Triticum aestivum Actin (LOC123181307)

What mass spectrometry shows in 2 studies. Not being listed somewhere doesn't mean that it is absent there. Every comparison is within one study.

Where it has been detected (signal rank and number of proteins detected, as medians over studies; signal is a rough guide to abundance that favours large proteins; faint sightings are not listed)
• starchy endosperm; #160 of 830 (1 study)
• aleurone; #170 of 810 (1 study)
• endosperm transfer cells; #230 of 900 (1 study)
• sub-aleurone; #230 of 710 (1 study)
• root; #1300 of 6100 (1 study)